## Sorting nexin 8 (SNX8) in Chlorocebus sabaeus

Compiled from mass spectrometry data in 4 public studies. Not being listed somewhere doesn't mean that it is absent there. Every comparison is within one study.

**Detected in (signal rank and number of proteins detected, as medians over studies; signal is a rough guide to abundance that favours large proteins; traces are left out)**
  Vero E6 cells | #1600 of 5100 (2 studies, 760 to 2500)
  COS-7 cells | #2500 of 7900 (1 study)
  Vero E6 cells (Chlorocebus sabaeus with Severe acute respiratory syndrome coronavirus 2) | #2400 of 4400 (3 studies, 880 to 2500)